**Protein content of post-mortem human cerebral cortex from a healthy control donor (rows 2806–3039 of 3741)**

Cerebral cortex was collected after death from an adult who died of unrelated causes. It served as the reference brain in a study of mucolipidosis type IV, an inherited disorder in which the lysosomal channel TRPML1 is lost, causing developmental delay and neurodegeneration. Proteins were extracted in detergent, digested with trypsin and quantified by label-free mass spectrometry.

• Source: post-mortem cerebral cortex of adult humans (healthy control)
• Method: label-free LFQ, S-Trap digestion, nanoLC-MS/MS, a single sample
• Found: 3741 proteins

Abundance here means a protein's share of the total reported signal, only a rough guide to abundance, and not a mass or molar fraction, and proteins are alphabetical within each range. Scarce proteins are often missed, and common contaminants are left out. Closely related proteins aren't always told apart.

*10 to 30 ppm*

| gene | accession | description |
| --- | --- | --- |
| ACSF2 | Q96CM8 | Medium-chain acyl-CoA ligase ACSF2, mitochondrial |
| AKAP1 | Q92667 | A-kinase anchor protein 1, mitochondrial |
| ALS2 | Q96Q42 | Alsin |
| ARFGEF1 | Q9Y6D6 | Brefeldin A-inhibited guanine nucleotide-exchange protein 1 |
| ATP2C1 | P98194 | Calcium-transporting ATPase type 2C member 1 |
| B2M | P61769 | Beta-2-microglobulin |
| BMERB1 | Q96MC5 | bMERB domain-containing protein 1 |
| BOLA3 | Q53S33 | BolA-like protein 3 |
| C1QC | P02747 | Complement C1q subcomponent subunit C |
| C2CD2 | Q9Y426 | C2 domain-containing protein 2 |
| CARMIL1 | Q5VZK9 | F-actin-uncapping protein LRRC16A |
| CCAR1 | Q8IX12 | Cell division cycle and apoptosis regulator protein 1 |
| CD82 | P27701 | CD82 antigen |
| CNTNAP5 | Q8WYK1 | Contactin-associated protein-like 5 |
| COL6A2 | P12110 | Collagen alpha-2(VI) chain |
| CRELD1 | Q96HD1 | Protein disulfide isomerase CRELD1 |
| D2HGDH | Q8N465 | D-2-hydroxyglutarate dehydrogenase, mitochondrial |
| DHRS11 | Q6UWP2 | Dehydrogenase/reductase SDR family member 11 |
| EIF2B2 | P49770 | Translation initiation factor eIF2B subunit beta |
| FDX1 | P10109 | Adrenodoxin, mitochondrial |
| GRSF1 | Q12849 | G-rich sequence factor 1 |
| HEXA | P06865 | Beta-hexosaminidase subunit alpha |
| LDHD | Q86WU2 | Probable D-lactate dehydrogenase, mitochondrial |
| LGI4 | Q8N135 | Leucine-rich repeat LGI family member 4 |
| LMBRD2 | Q68DH5 | G-protein coupled receptor-associated protein LMBRD2 |
| MOB2 | Q70IA6 | MOB kinase activator 2 |
| MT-CO3 | P00414 | Cytochrome c oxidase subunit 3 |
| NPC2 | P61916 | NPC intracellular cholesterol transporter 2 |
| NT5C | Q8TCD5 | 5'(3')-deoxyribonucleotidase, cytosolic type |
| NUDCD2 | Q8WVJ2 | NudC domain-containing protein 2 |
| PABPC4 | Q13310 | Polyadenylate-binding protein 4 |
| PIN4 | Q9Y237 | Peptidyl-prolyl cis-trans isomerase NIMA-interacting 4 |
| PPP2R5C | Q13362 | Serine/threonine-protein phosphatase 2A 56 kDa regulatory subunit gamma isoform |
| PRPS2 | P11908 | Ribose-phosphate pyrophosphokinase 2 |
| PRUNE1 | Q86TP1 | Exopolyphosphatase PRUNE1 |
| RBMXL1 | Q96E39 | RNA binding motif protein, X-linked-like-1 |
| RBX1 | P62877 | E3 ubiquitin-protein ligase RBX1 |
| RGS7BP | Q6MZT1 | Regulator of G-protein signaling 7-binding protein |
| RPS6KA1 | Q15418 | Ribosomal protein S6 kinase alpha-1 |
| S100A16 | Q96FQ6 | Protein S100-A16 |
| SLC27A1 | Q6PCB7 | Long-chain fatty acid transport protein 1 |
| SMYD3 | Q9H7B4 | Histone-lysine N-methyltransferase SMYD3 |
| SQSTM1 | Q13501 | Sequestosome-1 |
| SSR4 | P51571 | Translocon-associated protein subunit delta |
| SVOP | Q8N4V2 | Synaptic vesicle 2-related protein |
| TBCK | Q8TEA7 | TBC domain-containing protein kinase-like protein |
| TBRG4 | Q969Z0 | FAST kinase domain-containing protein 4 |
| TMX2 | Q9Y320 | Thioredoxin-related transmembrane protein 2 |
| TRAPPC8 | Q9Y2L5 | Trafficking protein particle complex subunit 8 |
| TTYH3 | Q9C0H2 | Protein tweety homolog 3 |
| U2AF2 | P26368 | Splicing factor U2AF 65 kDa subunit |
| VWF | P04275 | von Willebrand factor |
| ZFYVE1 | Q9HBF4 | Zinc finger FYVE domain-containing protein 1 |

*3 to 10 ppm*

| gene name | protein id | protein name |
| --- | --- | --- |
| ACSL4 | O60488 | Long-chain-fatty-acid--CoA ligase 4 |
| ADCYAP1R1 | P41586 | Pituitary adenylate cyclase-activating polypeptide type I receptor |
| ADRM1 | Q16186 | Proteasomal ubiquitin receptor ADRM1 |
| ADSL | P30566 | Adenylosuccinate lyase |
| AIFM3 | Q96NN9 | Apoptosis-inducing factor 3 |
| AIMP2 | Q13155 | Aminoacyl tRNA synthase complex-interacting multifunctional protein 2 |
| ANP32B | Q92688 | Acidic leucine-rich nuclear phosphoprotein 32 family member B |
| ANXA3 | P12429 | Annexin A3 |
| AP3B1 | O00203 | AP-3 complex subunit beta-1 |
| ARC | Q7LC44 | Activity-regulated cytoskeleton-associated protein |
| ARFIP1 | P53367 | Arfaptin-1 |
| ARIH1 | Q9Y4X5 | E3 ubiquitin-protein ligase ARIH1 |
| ARMT1 | Q9H993 | Damage-control phosphatase ARMT1 |
| ASTN1 | O14525 | Astrotactin-1 |
| ATG2B | Q96BY7 | Autophagy-related protein 2 homolog B |
| ATP13A1 | Q9HD20 | Endoplasmic reticulum transmembrane helix translocase |
| BCAT2 | O15382 | Branched-chain-amino-acid aminotransferase, mitochondrial |
| BID | P55957 | BH3-interacting domain death agonist |
| BSDC1 | Q9NW68 | BSD domain-containing protein 1 |
| C2CD4C | Q8TF44 | C2 calcium-dependent domain-containing protein 4C |
| CACNA2D3 | Q8IZS8 | Voltage-dependent calcium channel subunit alpha-2/delta-3 |
| CARM1 | Q86X55 | Histone-arginine methyltransferase CARM1 |
| CBARP | Q8N350 | Voltage-dependent calcium channel beta subunit-associated regulatory protein |
| CBL | P22681 | E3 ubiquitin-protein ligase CBL |
| CDC42EP1 | Q00587 | Cdc42 effector protein 1 |
| CDC5L | Q99459 | Cell division cycle 5-like protein |
| CDK14/CDK15 | O94921 | Cyclin-dependent kinase 14 |
| CEP41 | Q9BYV8 | Centrosomal protein of 41 kDa |
| CERS1 | P27544 | Ceramide synthase 1 |
| CHM/CHML | P24386 | Rab proteins geranylgeranyltransferase component A 1 |
| CLEC2L | P0C7M8 | C-type lectin domain family 2 member L |
| CLPP | Q16740 | ATP-dependent Clp protease proteolytic subunit, mitochondrial |
| CNPY3 | Q9BT09 | Protein canopy homolog 3 |
| COMMD9 | Q9P000 | COMM domain-containing protein 9 |
| COPG2 | Q9UBF2 | Coatomer subunit gamma-2 |
| COQ10B | Q9H8M1 | Coenzyme Q-binding protein COQ10 homolog B, mitochondrial |
| COQ5 | Q5HYK3 | 2-methoxy-6-polyprenyl-1,4-benzoquinol methylase, mitochondrial |
| CORO7 | P57737 | Coronin-7 |
| CPT1C | Q8TCG5 | Palmitoyl thioesterase CPT1C |
| CSRP2 | Q16527 | Cysteine and glycine-rich protein 2 |
| CYP46A1 | Q9Y6A2 | Cholesterol 24-hydroxylase |
| DAD1 | P61803 | Dolichyl-diphosphooligosaccharide--protein glycosyltransferase subunit DAD1 |
| DCPS | Q96C86 | m7GpppX diphosphatase |
| DCTN5 | Q9BTE1 | Dynactin subunit 5 |
| DDX42 | Q86XP3 | ATP-dependent RNA helicase DDX42 |
| DFFA | O00273 | DNA fragmentation factor subunit alpha |
| DNAJC8 | O75937 | DnaJ homolog subfamily C member 8 |
| DOCK4 | Q8N1I0 | Dedicator of cytokinesis protein 4 |
| DPM1 | O60762 | Dolichol-phosphate mannosyltransferase subunit 1 |
| DPP7 | Q9UHL4 | Dipeptidyl peptidase 2 |
| EIF3G | O75821 | Eukaryotic translation initiation factor 3 subunit G |
| ELMO2 | Q96JJ3 | Engulfment and cell motility protein 2 |
| ELMOD1 | Q8N336 | ELMO domain-containing protein 1 |
| EPHB2 | P29323 | Ephrin type-B receptor 2 |
| EPN2 | O95208 | Epsin-2 |
| FAM107B | Q9H098 | Protein FAM107B |
| FAM131B | Q86XD5 | Protein FAM131B |
| FAM171A1 | Q5VUB5 | Protein FAM171A1 |
| FAM234B | A2RU67 | Protein FAM234B |
| FGD4 | Q96M96 | FYVE, RhoGEF and PH domain-containing protein 4 |
| FLII | Q13045 | Protein flightless-1 homolog |
| GBA2 | Q9HCG7 | Non-lysosomal glucosylceramidase |
| GDPD1 | Q8N9F7 | Lysophospholipase D GDPD1 |
| GLYR1 | Q49A26 | Cytokine-like nuclear factor N-PAC |
| GM2A | P17900 | Ganglioside GM2 activator |
| GOLGA3 | Q08378 | Golgin subfamily A member 3 |
| GRM1 | Q13255 | Metabotropic glutamate receptor 1 |
| GSTZ1 | O43708 | Maleylacetoacetate isomerase |
| H1-4 | P10412 | Histone H1.4 |
| H1-5 | P16401 | Histone H1.5 |
| HCFC1 | P51610 | Host cell factor 1 |
| HERC1 | Q15751 | Probable E3 ubiquitin-protein ligase HERC1 |
| HID1 | Q8IV36 | Protein HID1 |
| HIP1 | O00291 | Huntingtin-interacting protein 1 |
| HM13 | Q8TCT9 | Signal peptide peptidase |
| HMGCL | P35914 | Hydroxymethylglutaryl-CoA lyase, mitochondrial |
| HNRNPF | P52597 | Heterogeneous nuclear ribonucleoprotein F |
| HSD17B11 | Q8NBQ5 | Estradiol 17-beta-dehydrogenase 11 |
| IDI1 | Q13907 | Isopentenyl-diphosphate Delta-isomerase 1 |
| IFIT5 | Q13325 | Interferon-induced protein with tetratricopeptide repeats 5 |
| ILK | Q13418 | Scaffold protein ILK |
| ITPK1 | Q13572 | Inositol-tetrakisphosphate 1-kinase |
| KCTD8 | Q6ZWB6 | BTB/POZ domain-containing protein KCTD8 |
| KLC4 | Q9NSK0 | Kinesin light chain 4 |
| LCP1 | P13796 | Plastin-2 |
| LGALS3BP | Q08380 | Galectin-3-binding protein |
| LIPE | Q05469 | Hormone-sensitive lipase |
| LMTK3 | Q96Q04 | Serine/threonine-protein kinase LMTK3 |
| LRIG2 | O94898 | Leucine-rich repeats and immunoglobulin-like domains protein 2 |
| LRRC8D | Q7L1W4 | Volume-regulated anion channel subunit LRRC8D |
| LRRCC1 | Q9C099 | Leucine-rich repeat and coiled-coil domain-containing protein 1 |
| LZTS3 | O60299 | Leucine zipper putative tumor suppressor 3 |
| MAGED2 | Q9UNF1 | Melanoma-associated antigen D2 |
| MCRIP1 | C9JLW8 | Mapk-regulated corepressor-interacting protein 1 |
| MINDY1 | Q8N5J2 | Ubiquitin carboxyl-terminal hydrolase MINDY-1 |
| MRPL39 | Q9NYK5 | Large ribosomal subunit protein mL39 |
| MRPS26 | Q9BYN8 | Small ribosomal subunit protein mS26 |
| MVD | P53602 | Diphosphomevalonate decarboxylase |
| MVK | Q03426 | Mevalonate kinase |
| MYH11 | P35749 | Myosin-11 |
| MYL9 | P24844 | Myosin regulatory light polypeptide 9 |
| MYO1C | O00159 | Unconventional myosin-Ic |
| NCBP1 | Q09161 | Nuclear cap-binding protein subunit 1 |
| NDUFAF1 | Q9Y375 | Complex I intermediate-associated protein 30, mitochondrial |
| NFIX | Q14938 | Nuclear factor 1 X-type |
| NLGN2 | Q8NFZ4 | Neuroligin-2 |
| NPC1 | O15118 | NPC intracellular cholesterol transporter 1 |
| NUAK1 | O60285 | NUAK family SNF1-like kinase 1 |
| NUDT9 | Q9BW91 | ADP-ribose pyrophosphatase, mitochondrial |
| NUP107 | P57740 | Nuclear pore complex protein Nup107 |
| PACSIN3 | Q9UKS6 | Protein kinase C and casein kinase substrate in neurons protein 3 |
| PANK2 | Q9BZ23 | Pantothenate kinase 2, mitochondrial |
| PBDC1 | Q9BVG4 | Protein PBDC1 |
| PGM5 | Q15124 | Phosphoglucomutase-like protein 5 |
| PHAF1 | Q9BSU1 | Phagosome assembly factor 1 |
| PHYHD1 | Q5SRE7 | Phytanoyl-CoA dioxygenase domain-containing protein 1 |
| PIGK | Q92643 | GPI-anchor transamidase |
| PIK3R4 | Q99570 | Phosphoinositide 3-kinase regulatory subunit 4 |
| PIR | O00625 | Pirin |
| PLEKHA5 | Q9HAU0 | Pleckstrin homology domain-containing family A member 5 |
| PLXNA2 | O75051 | Plexin-A2 |
| PPM1G | O15355 | Protein phosphatase 1G |
| PPP6C | O00743 | Serine/threonine-protein phosphatase 6 catalytic subunit |
| PPP6R3 | Q5H9R7 | Serine/threonine-protein phosphatase 6 regulatory subunit 3 |
| PRCP | P42785 | Lysosomal Pro-X carboxypeptidase |
| PRXL2B | Q8TBF2 | Prostamide/prostaglandin F synthase |
| PTBP2 | Q9UKA9 | Polypyrimidine tract-binding protein 2 |
| PTEN | P60484 | Phosphatidylinositol 3,4,5-trisphosphate 3-phosphatase and dual-specificity protein phosphatase PTEN |
| PTP4A2 | Q12974 | Protein tyrosine phosphatase type IVA 2 |
| RABGGTB | P53611 | Geranylgeranyl transferase type-2 subunit beta |
| RASAL2 | Q9UJF2 | Ras GTPase-activating protein nGAP |
| RBBP9 | O75884 | Serine hydrolase RBBP9 |
| RBM12 | Q9NTZ6 | RNA-binding protein 12 |
| REEP2 | Q9BRK0 | Receptor expression-enhancing protein 2 |
| RIMS2 | Q9UQ26 | Regulating synaptic membrane exocytosis protein 2 |
| RIMS3 | Q9UJD0 | Regulating synaptic membrane exocytosis protein 3 |
| RMND1 | Q9NWS8 | Required for meiotic nuclear division protein 1 homolog |
| RNASE1 | P07998 | Ribonuclease pancreatic |
| RPA1 | P27694 | Replication protein A 70 kDa DNA-binding subunit |
| SARM1 | Q6SZW1 | NAD(+) hydrolase SARM1 |
| SBK1 | Q52WX2 | Serine/threonine-protein kinase SBK1 |
| SCO2 | O43819 | Protein SCO2 homolog, mitochondrial |
| SEC61A2/SEC61A1 | Q9H9S3 | Protein transport protein Sec61 subunit alpha isoform 2 |
| SFXN4 | Q6P4A7 | Sideroflexin-4 |
| SGSM1 | Q2NKQ1 | Small G protein signaling modulator 1 |
| SHANK1 | Q9Y566 | SH3 and multiple ankyrin repeat domains protein 1 |
| SIGMAR1 | Q99720 | Sigma non-opioid intracellular receptor 1 |
| SPOCK2 | Q92563 | Testican-2 |
| SRSF6 | Q13247 | Serine/arginine-rich splicing factor 6 |
| STAT5B/STAT5A | P51692 | Signal transducer and activator of transcription 5B |
| STMN3 | Q9NZ72 | Stathmin-3 |
| STX5 | Q13190 | Syntaxin-5 |
| SWAP70 | Q9UH65 | Switch-associated protein 70 |
| SYAP1 | Q96A49 | Synapse-associated protein 1 |
| TARS3 | A2RTX5 | Threonine--tRNA ligase 2, cytoplasmic |
| TBC1D13 | Q9NVG8 | TBC1 domain family member 13 |
| TBC1D5 | Q92609 | TBC1 domain family member 5 |
| TDRKH | Q9Y2W6 | Tudor and KH domain-containing protein |
| THTPA | Q9BU02 | Thiamine-triphosphatase |
| TIAM1 | Q13009 | Rho guanine nucleotide exchange factor TIAM1 |
| TK2 | O00142 | Thymidine kinase 2, mitochondrial |
| TM9SF3 | Q9HD45 | Transmembrane 9 superfamily member 3 |
| TMEM263 | Q8WUH6 | Transmembrane protein 263 |
| TMEM43 | Q9BTV4 | Transmembrane protein 43 |
| TP53BP1 | Q12888 | TP53-binding protein 1 |
| TPBG | Q13641 | Trophoblast glycoprotein |
| TRAF3 | Q13114 | TNF receptor-associated factor 3 |
| TRAPPC1 | Q9Y5R8 | Trafficking protein particle complex subunit 1 |
| TRAPPC10 | P48553 | Trafficking protein particle complex subunit 10 |
| TRAPPC4 | Q9Y296 | Trafficking protein particle complex subunit 4 |
| TRAPPC9 | Q96Q05 | Trafficking protein particle complex subunit 9 |
| TSC22D1 | Q15714 | TSC22 domain family protein 1 |
| UFL1 | O94874 | E3 UFM1-protein ligase 1 |
| UNC13A | Q9UPW8 | Protein unc-13 homolog A |
| VPS28 | Q9UK41 | Vacuolar protein sorting-associated protein 28 homolog |
| VPS33A | Q96AX1 | Vacuolar protein sorting-associated protein 33A |
| YBX1 | P67809 | Y-box-binding protein 1 |
| YIF1B | Q5BJH7 | Protein YIF1B |
| ZDHHC5 | Q9C0B5 | Palmitoyltransferase ZDHHC5 |
| ZMPSTE24 | O75844 | CAAX prenyl protease 1 homolog |
| ZNF207 | O43670 | BUB3-interacting and GLEBS motif-containing protein ZNF207 |